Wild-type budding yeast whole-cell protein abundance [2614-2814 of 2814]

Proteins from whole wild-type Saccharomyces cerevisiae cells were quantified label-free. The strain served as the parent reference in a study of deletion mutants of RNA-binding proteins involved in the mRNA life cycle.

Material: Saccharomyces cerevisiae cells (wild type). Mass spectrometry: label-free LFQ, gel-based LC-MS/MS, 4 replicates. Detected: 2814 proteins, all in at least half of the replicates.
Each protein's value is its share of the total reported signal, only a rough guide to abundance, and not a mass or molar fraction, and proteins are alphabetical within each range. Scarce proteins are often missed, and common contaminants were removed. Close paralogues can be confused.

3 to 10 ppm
  ADA2, SAGA complex subunit ADA2 [Q02336]
  ADR1, Regulatory protein ADR1 [P07248]
  ARP6, Actin-like protein ARP6 [Q12509]
  ASK1, DASH complex subunit ASK1 [P35734]
  ATX1, Copper chaperone ATX1 [P38636]
  BER1, SRR1-like protein BER1 [Q06688]
  BRE2, COMPASS component BRE2 [P43132]
  BRN1, Condensin complex subunit 2 [P38170]
  BUD13, Pre-mRNA-splicing factor CWC26 [P46947]
  BUD21, U3 small nucleolar RNA-associated protein 16 [Q08492]
  CAF4, CCR4-associated factor 4 [P36130]
  CBF2, Centromere DNA-binding protein complex CBF3 subunit A [P32504]
  CBP2, Cytochrome B pre-mRNA-processing protein 2 [P03874]
  CDC50, Phospholipid-transporting ATPase accessory subunit CDC50 [P25656]
  CFD1, Cytosolic Fe-S cluster assembly factor CFD1 [P40558]
  CHS6, Chitin biosynthesis protein CHS6 [P40955]
  CIA1, Cytosolic iron-sulfur protein assembly protein 1 [Q05583]
  CMR1, DNA damage-binding protein CMR1 [Q12510]
  COX9, Cytochrome c oxidase subunit 9, mitochondrial [P07255]
  CTF18, Chromosome transmission fidelity protein 18 [P49956]
  CYT1, Cytochrome c1, heme protein, mitochondrial [P07143]
  DMA2, E3 ubiquitin-protein ligase DMA2 [P53924]
  DML1, Protein DML1 [Q03652]
  DUF1, DUB-associated factor 1 [Q99247]
  ERG29, Ergosterol biosynthesis protein 29 [P40207]
  FAB1, 1-phosphatidylinositol 3-phosphate 5-kinase FAB1 [P34756]
  FAR11, Factor arrest protein 11 [P53917]
  FMP40, Protein adenylyltransferase SelO, mitochondrial [Q08968]
  FPK1, Flippase kinase 1 [P53739]
  FUI1, Uridine permease [P38196]
  FUS3, Mitogen-activated protein kinase FUS3 [P16892]
  GPA2, Guanine nucleotide-binding protein alpha-2 subunit [P10823]
  HDA2, HDA1 complex subunit 2 [Q06629]
  IVY1, Protein IVY1 [Q04934]
  KIC1, Serine/threonine-protein kinase KIC1 [P38692]
  MAK10, N-alpha-acetyltransferase 35, NatC auxiliary subunit [Q02197]
  MAM3, Protein MAM3 [Q12296]
  MED7, Mediator of RNA polymerase II transcription subunit 7 [Q08278]
  MKS1, Negative regulator of RAS-cAMP pathway [P34072]
  MMS21, E3 SUMO-protein ligase MMS21 [P38632]
  MRPL16, Large ribosomal subunit protein uL16m [P38064]
  MRPL38, Large ribosomal subunit protein uL14m [P35996]
  MRPL4, Large ribosomal subunit protein uL29m [P36517]
  MRPL9, Large ribosomal subunit protein uL3m [P31334]
  MRPS17, Small ribosomal subunit protein uS17m [Q03246]
  MSD1, Aspartate--tRNA ligase, mitochondrial [P15179]
  NAF1, H/ACA ribonucleoprotein complex non-core subunit NAF1 [P53919]
  NKP1, Inner kinetochore subunit NKP1 [Q12493]
  NNF1, Kinetochore-associated protein NNF1 [P47149]
  ODC1, Mitochondrial 2-oxodicarboxylate carrier 1 [Q03028]
  PAL1, Protein PAL1 [Q05518]
  PEP5, E3 ubiquitin-protein ligase PEP5 [P12868]
  PRI2, DNA primase large subunit [P20457]
  PRP22, Pre-mRNA-splicing factor ATP-dependent RNA helicase PRP22 [P24384]
  PSF3, DNA replication complex GINS protein PSF3 [Q12146]
  PTC4, Protein phosphatase 2C homolog 4 [P38089]
  PXL1, Paxillin-like protein 1 [P36166]
  QDR2, Quinidine resistance protein 2 [P40474]
  RAD26, DNA repair and recombination protein RAD26 [P40352]
  RGI1, Respiratory growth induced protein 1 [P40043]
  RHB1, GTP-binding protein RHB1 [P25378]
  RIO1, Serine/threonine-protein kinase RIO1 [Q12196]
  RIT1, tRNA A64-2'-O-ribosylphosphate transferase [P23796]
  RKM3, Ribosomal lysine N-methyltransferase 3 [P38222]
  RNT1, Ribonuclease 3 [Q02555]
  RSA3, Ribosome assembly protein 3 [Q05942]
  SEC6, Exocyst complex component SEC6 [P32844]
  SET3, SET domain-containing protein 3 [P36124]
  SLF1, Protein SLF1 [Q12034]
  SWC4, SWR1-complex protein 4 [P53201]
  TAH11, Cell division cycle protein CDT1 [P47112]
  TAZ1, Tafazzin [Q06510]
  TCM62, Mitochondrial chaperone TCM62 [P38228]
  TFB4, General transcription and DNA repair factor IIH subunit TFB4 [Q12004]
  THP3, Protein THP3 [Q12049]
  TIM21, Mitochondrial import inner membrane translocase subunit TIM21 [P53220]
  TRE1, Uncharacterized protein TRE1 [Q08919]
  TRR2, Thioredoxin reductase 2, mitochondrial [P38816]
  UPC2, Sterol uptake control protein 2 [Q12151]
  VNX1, Low affinity vacuolar monovalent cation/H(+) antiporter [P42839]
  VPS34, Phosphatidylinositol 3-kinase VPS34 [P22543]
  VPS54, Vacuolar protein sorting-associated protein 54 [Q12071]
  YAE1, Protein YAE1 [P47118]
  YAP1, AP-1-like transcription factor YAP1 [P19880]
  YBR085C-A, Uncharacterized protein YBR085C-A [O43137]
  YCH1, CDC25-like phosphatase YCH1 [P42937]
  YDR248C, Probable gluconokinase [Q03786]
  YEH2, Sterol esterase 2 [Q07950]
  YER152C, Uncharacterized protein YER152C [P10356]
  YKL091C, CRAL-TRIO domain-containing protein YKL091C [P33324]
  YLR407W, Uncharacterized protein YLR407W [Q06070]
  YML020W, Uncharacterized protein YML020W [Q03722]
  YOR1, Oligomycin resistance ATP-dependent permease YOR1 [P53049]
  YTH1, mRNA 3'-end-processing protein YTH1 [Q06102]

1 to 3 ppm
  ACK1, Activator of C kinase protein 1 [Q07622]
  ALE1, Lysophospholipid acyltransferase [Q08548]
  ALG7, UDP-N-acetylglucosamine--dolichyl-phosphate N-acetylglucosaminephosphotransferase [P07286]
  ALY1, Arrestin-related trafficking adapter 6 [P36117]
  ALY2, Arrestin-related trafficking adapter 3 [P47029]
  APL1, AP-2 complex subunit beta [P27351]
  ARP1, Centractin [P38696]
  ATG13, Autophagy-related protein 13 [Q06628]
  BUD7, Bud site selection protein 7 [Q08754]
  BYE1, Transcription factor BYE1 [P36106]
  CDC25, Cell division control protein 25 [P04821]
  CDC43, Geranylgeranyl transferase type-1 subunit beta [P18898]
  CNE1, Calnexin homolog [P27825]
  COG2, Conserved oligomeric Golgi complex subunit 2 [P53271]
  CPR8, Peptidyl-prolyl cis-trans isomerase CYP8 [P53728]
  CTK3, CTD kinase subunit gamma [P46963]
  CTP1, Tricarboxylate transport protein [P38152]
  CWC21, Pre-mRNA-splicing factor CWC21 [Q03375]
  DAD3, DASH complex subunit DAD3 [P69850]
  ECM38, Glutathione hydrolase proenzyme [Q05902]
  ECM9, Protein ECM9 [Q02202]
  FAU1, 5-formyltetrahydrofolate cyclo-ligase [P40099]
  FKH2, Fork head protein homolog 2 [P41813]
  FYV8, Protein FYV8 [P46949]
  FZF1, Zinc finger protein FZF1 [P32805]
  GRC3, Polynucleotide 5'-hydroxyl-kinase GRC3 [Q07845]
  HAA1, Transcriptional activator HAA1 [Q12753]
  HDA3, HDA1 complex subunit 3 [Q06623]
  HMI1, ATP-dependent DNA helicase HMI1, mitochondrial [Q12039]
  HSV2, SVP1-like protein 2 [P50079]
  IDS2, IME2-dependent-signaling protein [P46958]
  IST1, Vacuolar protein sorting-associated protein IST1 [P53843]
  ISU2, Iron sulfur cluster assembly protein 2, mitochondrial [Q12056]
  KOG1, Target of rapamycin complex 1 subunit KOG1 [P38873]
  LAG2, Cullin-associated NEDD8-dissociated protein 1 homolog [Q92325]
  LCB3, Dihydrosphingosine 1-phosphate phosphatase LCB3 [P47013]
  LSO2, Protein LSO2 [Q3E772]
  MRPL51, Large ribosomal subunit protein mL43 [Q06090]
  MSF1, Phenylalanine--tRNA ligase, mitochondrial [P08425]
  MSN2, Zinc finger protein MSN2 [P33748]
  MUP1, High-affinity methionine permease [P50276]
  NAM8, Protein NAM8 [Q00539]
  NCE103, Carbonic anhydrase [P53615]
  NUF2, Kinetochore protein NUF2 [P33895]
  NUR1, Nuclear rim protein 1 [Q12066]
  NUT2, Mediator of RNA polymerase II transcription subunit 10 [Q06213]
  OCA5, Oxidant-induced cell-cycle arrest protein 5 [P38738]
  OMS1, Methyltransferase OMS1, mitochondrial [Q06668]
  ORM2, Protein ORM2 [Q06144]
  OST6, Dolichyl-diphosphooligosaccharide--protein glycosyltransferase subunit OST6 [Q03723]
  PDR1, Transcription factor PDR1 [P12383]
  POL32, DNA polymerase delta subunit 3 [P47110]
  POP6, Ribonucleases P/MRP protein subunit POP6 [P53218]
  PRM8/PRM9, Pheromone-regulated membrane protein 8 [P53174]
  PRP3, U4/U6 small nuclear ribonucleoprotein PRP3 [Q03338]
  PRP45, Pre-mRNA-processing protein 45 [P28004]
  PTI1, Protein PTI1 [P39927]
  QCR10, Cytochrome b-c1 complex subunit 10, mitochondrial [P37299]
  RAD7, DNA repair protein RAD7 [P06779]
  RER2, Dehydrodolichyl diphosphate synthase complex subunit RER2 [P35196]
  RML2, Large ribosomal subunit protein uL2m [P32611]
  RTN2, Reticulon-like protein 2 [Q12443]
  SAC7, GTPase-activating protein SAC7 [P17121]
  SAK1, SNF1-activating kinase 1 [P38990]
  SGF73, SAGA complex subunit SGF73 [P53165]
  SNU71, U1 small nuclear ribonucleoprotein component SNU71 [P53207]
  SPC24, Kinetochore protein SPC24 [Q04477]
  SPC42, Spindle pole body component SPC42 [P36094]
  SQS1, Protein SQS1 [P53866]
  SRL2, Protein SRL2 [Q12020]
  SSL1, General transcription and DNA repair factor IIH subunit SSL1 [Q04673]
  STP3, Zinc finger protein STP3 [Q05937]
  STU1, Protein STU1 [P38198]
  SWI6, Regulatory protein SWI6 [P09959]
  TAF8, Transcription initiation factor TFIID subunit 8 [Q03750]
  TCO89, Target of rapamycin complex 1 subunit TCO89 [Q08921]
  TFC6, Transcription factor tau 91 kDa subunit [Q06339]
  TGL5, Triacylglycerol lipase 5 [Q12043]
  TLG1, t-SNARE affecting a late Golgi compartment protein 1 [Q03322]
  TRS130, Trafficking protein particle complex II-specific subunit 130 [Q03660]
  TSR3, 18S rRNA aminocarboxypropyltransferase [Q12094]
  UBC6, Ubiquitin-conjugating enzyme E2 6 [P33296]
  UBX7, UBX domain-containing protein 7 [P38349]
  UFE1, Syntaxin UFE1 [P41834]
  VAM6, Vacuolar morphogenesis protein 6 [Q07468]
  VHC1, Vacuolar cation-chloride cotransporter 1 [P38329]
  VHR1, Transcription factor VHR1 [P40522]
  VPS41, Vacuolar protein sorting-associated protein 41 [P38959]
  YBP2, YAP1-binding protein 2 [P53169]
  YCG1, Condensin complex subunit 3 [Q06680]
  YDL085C-A, SERF-like protein YDL085C-A [Q3E7B7]
  YEH1, Sterol esterase 1 [Q07804]
  YGR127W, Uncharacterized protein YGR127W [P53275]
  YHC1, U1 small nuclear ribonucleoprotein C [Q05900]
  YHR202W, Uncharacterized protein YHR202W [P38887]
  YML096W, Asparagine synthetase domain-containing protein YML096W [Q04489]
  YMR310C, Putative methyltransferase YMR310C [Q04867]
  YND1, Golgi apyrase [P40009]
  YNL320W, Uncharacterized membrane protein YNL320W [P42840]
  YPR089W, Dilute domain-containing protein YPR089W [O13585]
  YVC1, Calcium channel YVC1 [Q12324]

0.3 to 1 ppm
  HIR1, Protein HIR1 [P32479]
  INM2, Inositol monophosphatase 2 [Q05533]
  MSK1, Lysine--tRNA ligase, mitochondrial [P32048]
  PRP46, Pre-mRNA-splicing factor PRP46 [Q12417]
  SSK1, Osmolarity two-component system protein SSK1 [Q07084]
  YAP1802, Clathrin coat assembly protein AP180B [P53309]